Candida albicans RFC5, Replication factor C subunit 5 [A0A1D8PG80]

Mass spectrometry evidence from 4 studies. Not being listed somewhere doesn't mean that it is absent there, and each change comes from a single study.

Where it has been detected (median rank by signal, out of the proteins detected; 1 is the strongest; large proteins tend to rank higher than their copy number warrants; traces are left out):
- cultured cells  no. 1900 of 3600 (3 studies, 1400 to 2100)
- bone marrow-derived macrophages (Mus musculus with Candida albicans)  no. 4700 of 9300 (1 study)

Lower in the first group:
- Lee medium vs YNB minimal medium — Candida albicans SC5314 cells — 2.4-fold (n=4)